Title: Proteins of the extracellular vesicle-enriched pellet from bovine vitreous humor (rows 1–322 of 967)

Cell-free vitreous humor from cattle eyes was ultracentrifuged to pellet extracellular vesicles, the small membrane-bound particles that cells release into body fluids. The study used vitreous as a model tissue for showing that vesicles escape from formaldehyde-fixed tissue unless it is additionally crosslinked with the carbodiimide EDC.

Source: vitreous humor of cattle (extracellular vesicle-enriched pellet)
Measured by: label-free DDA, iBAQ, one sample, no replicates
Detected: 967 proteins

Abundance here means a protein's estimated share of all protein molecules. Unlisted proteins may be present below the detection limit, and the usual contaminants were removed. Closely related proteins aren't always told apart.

Glyceraldehyde-3-phosphate dehydrogenase (GAPDH): 11%; Retinol-binding protein 3 (RBP3): 10%; Tubulin alpha-1B chain (P81947): 3.8%; Tubulin beta-4B chain (TUBB4B): 3.3%; Albumin (ALB): 2.7%; Complement C3 (C3): 2.3%; Retinaldehyde-binding protein 1 (RLBP1): 2.1%; Alpha-enolase (ENO1): 1.8%; Secreted frizzled-related protein 2 (SFRP2): 1.6%; Actin, cytoplasmic 2 (ACTG1): 1.5%; Apolipoprotein A-I (APOA1): 1.5%; Opticin (OPTC): 1.4%; Cellular retinoic acid-binding protein 1 (CRABP1): 1.1%; L-lactate dehydrogenase B chain (LDHB): 1.1%; Tubulin beta-2B chain (TUBB2B): 1.1%; Gelsolin (GSN): 1.1%; Heat shock protein HSP 90-alpha (HSP90AA1): 1.1%; Clusterin (CLU): 1%; Uncharacterized protein (C4A): 0.99%; EGF-containing fibulin-like extracellular matrix protein 1 (EFEMP1): 0.99%; ENSEMBL:ENSBTAP00000016046 (Bos taurus) similar to fibulin-1 C isoform 1 (FBLN1): 0.98%; ADP-ribosylation factor 3 (ARF3): 0.96%; Uncharacterized protein (FBLN2): 0.89%; Tubulin beta-3 chain (TUBB3): 0.85%; S-arrestin (SAG): 0.84%.
Elongation factor 1-alpha 2 (EEF1A2): 0.82%; Peroxiredoxin-2 (PRDX2): 0.79%; Alpha-crystallin A chain (CRYAA): 0.71%; Peroxiredoxin-1 (PRDX1): 0.64%; L-lactate dehydrogenase A chain (LDHA): 0.63%; Pyruvate kinase (PKM2): 0.63%; Microfibrillar-associated protein 2 (MFAP2): 0.58%; Alpha-2-HS-glycoprotein (AHSG): 0.57%; Uncharacterized protein (IGLL1): 0.56%; Cystatin-C (CST3): 0.54%; Protein S100-B (S100B): 0.44%; SERPIND1 protein (SERPIND1): 0.38%; Eukaryotic initiation factor 4A-II (EIF4A2): 0.36%; Histone H3.3 (H3-3A/H3-5): 0.36%; Glutamine synthetase (GLUL): 0.35%; Phosphoglycerate kinase 1 (PGK1): 0.34%; Tubulin alpha-1D chain (TUBA1D): 0.34%; 14-3-3 protein theta (YWHAQ): 0.33%; Heat shock protein HSP 90-beta (HSP90AB1): 0.32%; Ubiquitin-conjugating enzyme E2 N (UBE2N): 0.32%; Estradiol 17-beta-dehydrogenase 12 (LOC789567): 0.31%; Alpha-crystallin B chain (CRYAB): 0.31%; ENO2 protein (ENO2): 0.31%; Syntaxin-binding protein 1 (STXBP1): 0.31%; GTP-binding nuclear protein Ran (RAN): 0.31%.
Renin receptor (ATP6AP2): 0.29%; Sulfhydryl oxidase (QSOX1): 0.29%; Tubulin alpha-1C chain (TUBA1C/TUBA3): 0.29%; Carboxypeptidase E (CPE): 0.28%; Leukocyte cell-derived chemotaxin 1 (CNMD): 0.28%; Poly(RC) binding protein 3 (PCBP3): 0.27%; Uncharacterized protein (VAT1L): 0.27%; 14-3-3 protein zeta/delta (YWHAZ): 0.26%; Dihydropyrimidinase-related protein 2 (DPYSL2): 0.26%; Ketimine reductase mu-crystallin (CRYM): 0.25%; ATP-dependent 6-phosphofructokinase, liver type (PFKL): 0.25%; Uncharacterized protein (CPAMD8): 0.25%; Fibrillin-1 (FBN1): 0.25%; Dynein light chain 2, cytoplasmic (DYNLL2/DYNLL1): 0.24%; Beta-1,4-glucuronyltransferase 1 (B4GAT1): 0.24%; Uncharacterized protein (NSF): 0.23%; Adenylate kinase isoenzyme 1 (AK1): 0.23%; Phosphoglycerate mutase 1 (PGAM1): 0.23%; D-3-phosphoglycerate dehydrogenase (PHGDH): 0.22%; Tubulin beta-5 chain (TUBB5): 0.21%; Angiotensinogen (AGT): 0.21%; Uncharacterized protein (RTBDN): 0.21%; Spliceosome RNA helicase DDX39B (DDX39B): 0.21%; Cofilin-1 (CFL1): 0.2%; Creatine kinase B-type (CKB): 0.2%.
Peroxiredoxin-6 (PRDX6): 0.2%; Calretinin (CALB2): 0.19%; 14-3-3 protein gamma (YWHAG): 0.19%; OTU domain, ubiquitin aldehyde binding 1 (OTUB1): 0.19%; HDGF like 3 (HDGFRP3): 0.18%; ADP-ribosylation factor-like protein 3 (ARL3): 0.18%; Phosphoglucomutase-1 (PGM1): 0.18%; Trans-1,2-dihydrobenzene-1,2-diol dehydrogenase (DHDH): 0.18%; Ubiquitin carboxyl-terminal hydrolase isozyme L1 (UCHL1): 0.18%; Uncharacterized protein (GSTM3): 0.18%; Elongation factor 2 (EEF2): 0.18%; SNX12 protein (SNX12): 0.17%; Olfactomedin-like protein 3 (OLFML3): 0.17%; Vitamin K-dependent protein S (PROS1): 0.16%; Phospholipid transfer protein (PLTP): 0.16%; Apolipoprotein E (APOE): 0.16%; Secreted frizzled-related protein 3 (FRZB): 0.16%; Fibrinogen gamma-B chain (FGG): 0.16%; Elongation factor 1-alpha 1 (EEF1A1): 0.15%; SUB1 protein (SUB1): 0.15%; Serine/threonine-protein phosphatase 2A 65 kDa regulatory subunit A alpha isoform (PPP2R1A): 0.15%; Fibrinogen beta chain (FGB): 0.15%; Histone H4 (LOC100849654): 0.15%; Ubiquitin-conjugating enzyme E2 variant 2 (UBE2V2): 0.15%; Uncharacterized protein (CLSTN1): 0.15%.
High mobility group protein B1 (HMGB1): 0.15%; Clusterin-like protein 1 (CLUL1): 0.15%; Rap1 GTPase-GDP dissociation stimulator 1 (RAP1GDS1): 0.15%; Uncharacterized protein (SERPINI1): 0.14%; Heterogeneous nuclear ribonucleoprotein K (HNRNPK): 0.14%; Q2KJ62 TREMBL:Q2KJ62 (Bos taurus) KNG protein (KNG1): 0.14%; Ubiquitin-like modifier-activating enzyme 1 (UBA1): 0.14%; Protein NDRG2 (NDRG2): 0.14%; Lysosomal protective protein (CTSA): 0.14%; Uncharacterized protein (CP): 0.14%; Uncharacterized protein (PURA): 0.13%; Uncharacterized protein (ACOT7): 0.13%; 14-3-3 protein beta/alpha (YWHAB): 0.13%; Guanine nucleotide-binding protein G(I)/G(S)/G(T) subunit beta-1 (GNB1): 0.13%; Glycogen phosphorylase, brain form (PYGB): 0.13%; Complement component C9 (C9): 0.13%; Histone H2B type 1-K (H2BC12): 0.13%; Dynamin-1 (DNM1): 0.13%; Serine protease HTRA1 (HTRA1): 0.12%; Mitogen-activated protein kinase 1 (MAPK1): 0.12%; Factor XIIa inhibitor (P50448): 0.12%; RPE-retinal G protein-coupled receptor (RGR): 0.12%; Cathepsin D (CTSD): 0.12%; Fibronectin (FN1): 0.12%; Histone H2A.J (H2AJ/H2AC20): 0.12%.
Histidine-rich glycoprotein (HRG): 0.12%; ABI family, member 3 (NESH) binding protein (ABI3BP): 0.12%; Prostaglandin E synthase 3 (PTGES3): 0.11%; Cullin-associated NEDD8-dissociated protein 1 (CAND1): 0.11%; Neurochondrin (NCDN): 0.11%; Poly(rC)-binding protein 1 (PCBP1): 0.11%; ADP-ribosylation factor 4 (ARF4): 0.11%; Glutathione S-transferase Mu 1 (GSTM1): 0.11%; 14-3-3 protein epsilon (YWHAE): 0.11%; 14-3-3 protein eta (YWHAH): 0.11%; V-type proton ATPase subunit S1 (ATP6AP1): 0.11%; Prothrombin (F2): 0.11%; Uncharacterized protein (RNH1): 0.1%; Uncharacterized protein (OAF): 0.1%; Beta-arrestin-1 (ARRB1): 0.1%; CB1 cannabinoid receptor-interacting protein 1 (CNRIP1): 0.098%; Phosphatidylinositol transfer protein alpha isoform (PITPNA): 0.097%; Microfibril-associated glycoprotein 4 (MFAP4): 0.095%; 6-phosphogluconate dehydrogenase, decarboxylating (PGD): 0.094%; Uncharacterized protein (RAB6C): 0.094%; Uncharacterized protein (HSPA12A): 0.094%; Tubulin alpha-4A chain (TUBA4A): 0.094%; Transgelin-3 (TAGLN3): 0.093%; Profilin-2 (PFN2): 0.093%; Inorganic pyrophosphatase (PPA1): 0.093%.
Microtubule-associated protein RP/EB family member 2 (MAPRE2): 0.093%; 5'-3' exonuclease PLD3 (PLD3): 0.092%; Alpha-2-macroglobulin (A2M): 0.088%; Transthyretin (TTR): 0.088%; Uncharacterized protein (CYGB): 0.088%; Parkinson disease protein 7 homolog (PARK7): 0.088%; Platelet-activating factor acetylhydrolase (PLA2G7): 0.087%; S-phase kinase-associated protein 1 (SKP1): 0.087%; ATP-dependent 6-phosphofructokinase, muscle type (PFKM): 0.086%; Lipid phosphate phosphatase-related protein type 2 (PRG4): 0.085%; 3'(2'),5'-bisphosphate nucleotidase 1 (BPNT1): 0.085%; Adenylyl cyclase-associated protein 1 (CAP1): 0.083%; Macrophage migration inhibitory factor (MIF): 0.082%; Hypoxanthine-guanine phosphoribosyltransferase (HPRT1): 0.082%; EGF-containing fibulin-like extracellular matrix protein 2 (EFEMP2): 0.08%; N-acylneuraminate cytidylyltransferase (CMAS): 0.08%; Uncharacterized protein (GYG1): 0.074%; Glutathione S-transferase P (GSTP1): 0.073%; Uncharacterized protein (CADPS): 0.073%; MAP2K1 protein (MAP2K1): 0.072%; Uncharacterized protein (CRMP1): 0.07%; Tubulin beta-4A chain (TUBB4A): 0.07%; Solute carrier family 2, facilitated glucose transporter member 1 (SLC2A1): 0.07%; Calcyclin-binding protein (CACYBP): 0.069%; Dynamin-1-like protein (DNM1L): 0.068%.
SH3-domain GRB2-like 2 (SH3GL2): 0.067%; Phosducin (PDC): 0.066%; Phosphoribosylaminoimidazole carboxylase, phosphoribosylaminoimidazole succinocarboxamide synthetase (PAICS): 0.065%; Protein-L-isoaspartate(D-aspartate) O-methyltransferase (PCMT1): 0.065%; Fibrinogen alpha chain (FGA): 0.065%; WD repeat-containing protein 1 (WDR1): 0.064%; Acyl-protein thioesterase 1 (LYPLA1): 0.064%; Pyridoxal kinase (PDXK): 0.063%; Inositol monophosphatase 1 (IMPA1): 0.063%; UBA2 protein (UBA2): 0.062%; S-formylglutathione hydrolase (ESD): 0.061%; Heat shock protein beta-1 (HSPB1): 0.061%; TRH protein (TRH): 0.059%; Uncharacterized protein (FAM169A): 0.059%; Aldehyde dehydrogenase 1A1 (ALDH1A1): 0.058%; Ig-like domain-containing protein (F1MZ96): 0.058%; FARSB protein (FARSB): 0.058%; Uncharacterized protein (RUFY3): 0.057%; V-type proton ATPase catalytic subunit A (ATP6V1A): 0.056%; Nuclear ubiquitous casein and cyclin-dependent kinase substrate 1 (NUCKS1): 0.056%; Protein phosphatase methylesterase 1 (PPME1): 0.054%; Gamma-glutamyl hydrolase (GGH): 0.054%; Uncharacterized protein (RAB5B): 0.054%; Glutamate--cysteine ligase regulatory subunit (GCLM): 0.053%; Galectin (LGALSL): 0.051%.
Eukaryotic translation initiation factor 5A-1 (EIF5A): 0.051%; V-type proton ATPase subunit B, brain isoform (ATP6V1B2): 0.051%; Secreted frizzled-related protein 1 (SFRP1): 0.05%; Q1RMK2 TREMBL:Q1RMK2 (Bos taurus) IGHM protein (G5E513): 0.05%; Calmodulin (CALM): 0.05%; Glutaredoxin-1 (GLRX): 0.049%; Mimecan (OGN): 0.048%; Ubiquitin carboxyl-terminal hydrolase isozyme L3 (UCHL3): 0.047%; Tryptophan--tRNA ligase, cytoplasmic (WARS1): 0.047%; Platelet-activating factor acetylhydrolase IB subunit alpha2 (PAFAH1B2P68402): 0.046%; RAB14 protein (RAB14): 0.046%; cAMP-dependent protein kinase catalytic subunit beta (PRKACB): 0.046%; Ras-related protein Rab-11B (RAB11B/RAB11A): 0.046%; NDRG family member 4 (NDRG4): 0.045%; Ras-related C3 botulinum toxin substrate 1 (RAC1/RAC2): 0.045%; Uncharacterized protein (DYNC1H1): 0.045%; Uncharacterized protein (MGAT2): 0.044%; Uncharacterized protein (MPP2): 0.044%; MGC139254 protein (MGC139254): 0.043%; Uncharacterized protein (SERPINE2): 0.043%; Microtubule-associated protein, RP/EB family, member 3 (MAPRE3): 0.043%; PGM2L1 protein (PGM2L1): 0.043%; Uncharacterized protein (CHRDL1): 0.043%; Ubiquitin-conjugating enzyme E2 D3 (UBE2D3/UBE2D2): 0.042%; Uncharacterized protein (DNM3): 0.042%.
Small COPII coat GTPase SAR1A (SAR1A): 0.041%; Vimentin (VIM): 0.041%; Protein phosphatase 1 regulatory subunit 7 (PPP1R7): 0.041%; Uncharacterized protein (HTRA3): 0.04%; Poly(RC) binding protein 2 (PCBP2): 0.04%; Sorting nexin-3 (SNX3): 0.04%; Glutathione S-transferase LANCL1 (LANCL1): 0.04%; 4-trimethylaminobutyraldehyde dehydrogenase (ALDH9A1): 0.04%; Heat shock cognate 71 kDa protein (HSPA8): 0.04%; Transgelin-2 (TAGLN2): 0.039%; Ras-related protein Rab-3A (RAB3A): 0.039%; Uncharacterized protein (TOM1L2): 0.039%; NEDD8-conjugating enzyme Ubc12 (UBE2M): 0.038%; Adenosylhomocysteinase (AHCY): 0.038%; Protein CutA (CUTA): 0.038%; Uncharacterized protein (F1N3L5): 0.038%; ARF5 protein (ARF5): 0.038%; 2-iminobutanoate/2-iminopropanoate deaminase (RIDA): 0.038%; AARS protein (AARS): 0.037%; Uncharacterized protein (S100A11): 0.037%; Adenosine 5'-monophosphoramidase HINT2 (HINT2): 0.037%; Fibromodulin (FMOD): 0.037%; Phosphoserine aminotransferase (PSAT1): 0.036%; Fatty acid synthase (FASN): 0.036%; COP9 signalosome complex subunit 6 (COPS6): 0.036%.
Flavin reductase (NADPH) (BLVRB): 0.036%; Recoverin (RCVRN): 0.036%; Lecithin-cholesterol acyltransferase (LCAT): 0.035%; Complement C2 (C2): 0.035%; Actin-related protein 2 (ACTR2): 0.035%; Visinin-like protein 1 (VSNL1): 0.035%; Uncharacterized protein (ARF6): 0.034%; Uncharacterized protein (GSTM2): 0.034%; Glutathione peroxidase 3 (GPX3): 0.034%; Haloacid dehalogenase-like hydrolase domain-containing protein 2 (HDHD2): 0.033%; 6-phosphogluconolactonase (PGLS): 0.033%; Peroxiredoxin-5, mitochondrial (PRDX5): 0.033%; Retinoic acid receptor responder (Tazarotene induced) 1 (RARRES1): 0.032%; Actin-related protein 3 (ACTR3): 0.032%; Ubiquitin carboxyl-terminal hydrolase 14 (USP14): 0.032%; Arrestin-C (ARR3): 0.032%; Carbonic anhydrase-related protein 11 (CA11): 0.031%; Prostamide/prostaglandin F synthase (PRXL2B): 0.031%; AHA1, activator of heat shock 90kDa protein ATPase homolog 1 (Yeast) (AHSA1): 0.031%; Uncharacterized protein (EPM2AIP1): 0.031%; Transforming protein RhoA (RHOA/RHOC): 0.031%; Alcohol dehydrogenase class-3 (ADH5): 0.031%; Uncharacterized protein (KIAA0513): 0.031%; Phospholipid hydroperoxide glutathione peroxidase (GPX4): 0.03%; Toll-interacting protein (TOLLIP): 0.03%.
SUMO-activating enzyme subunit 1 (SAE1): 0.03%; Uncharacterized protein (FSTL5): 0.03%; Adenine phosphoribosyltransferase (APRT): 0.03%; Heat shock 70kD protein binding protein (ST13): 0.03%; Uncharacterized protein (CREG1): 0.03%; Uncharacterized protein (AP1B1): 0.03%; Uncharacterized protein (FHL1): 0.03%; Reticulon-3 (RTN3): 0.03%; DUSP3 protein (DUSP3): 0.03%; Inositol polyphosphate 1-phosphatase (INPP1): 0.029%; Ubiquitin carboxyl-terminal hydrolase (USP5): 0.029%; Aspartate--tRNA ligase, cytoplasmic (DARS): 0.029%; Prostaglandin reductase 2 (PTGR2): 0.029%; Galactokinase (GALK1): 0.029%; Adenosylhomocysteinase (AHCYL1): 0.029%; Platelet-activating factor acetylhydrolase IB subunit alpha1 (PAFAH1B3): 0.029%; Uncharacterized protein (G3N2S8): 0.029%; Uncharacterized protein (SNAP91): 0.029%; Synapsin-1 (SYN1): 0.029%; Elongation factor 1-gamma (EEF1G): 0.028%; Uncharacterized protein (MAPK3): 0.028%; Uncharacterized protein (IPO5): 0.028%; N-acetylneuraminic acid synthase (NANS): 0.028%; Guanine nucleotide-binding protein G(o) subunit alpha (GNAO1): 0.027%; Interferon-inducible double-stranded RNA-dependent protein kinase activator A (PRKRA): 0.027%.
V-type proton ATPase subunit E 1 (ATP6V1E1): 0.027%; Cadherin-related family member 1 (CDHR1): 0.027%; Ubiquitin-conjugating enzyme E2 K (UBE2K): 0.027%; Uncharacterized protein (FSTL4): 0.027%; cAMP-dependent protein kinase type II-alpha regulatory subunit (PRKAR2A): 0.026%; Uncharacterized protein (C8B): 0.026%; Uncharacterized protein (G3N3P6): 0.026%; Sodium/potassium-transporting ATPase subunit alpha-1 (ATP1A1): 0.026%; Vitrin (VIT): 0.026%; Destrin (DSTN): 0.026%; Obg-like ATPase 1 (OLA1): 0.026%; Inter-alpha-trypsin inhibitor heavy chain H4 (ITIH4): 0.026%; Peptidyl-prolyl cis-trans isomerase FKBP4 (FKBP4): 0.026%; Apolipoprotein D (APOD): 0.026%; ADP-ribosylation factor-like protein 1 (ARL1): 0.026%; Uncharacterized protein (PPP2R5D): 0.025%; Uncharacterized protein (RS1): 0.025%; Glutaredoxin-3 (GLRX3): 0.025%; T-complex protein 1 subunit beta (CCT2): 0.025%; High mobility group protein B2 (HMGB2): 0.025%; Acetyl-Coenzyme A acetyltransferase 2 (ACAT2): 0.025%; NAD(P)H-hydrate epimerase (NAXE): 0.025%.

Cytosolic proteins commonly carried in vesicles lead the list, including glycolytic enzymes, tubulins, actin, heat shock protein 90 and peroxiredoxins. Retina-derived proteins such as retinol-binding protein 3, retinaldehyde-binding protein 1 and S-arrestin are abundant, consistent with a retinal source for many vesicles. A pellet like this is a crude enrichment, so extracellular matrix proteins (opticin, fibulins) and plasma proteins such as albumin and complement C3 co-sediment with the vesicles.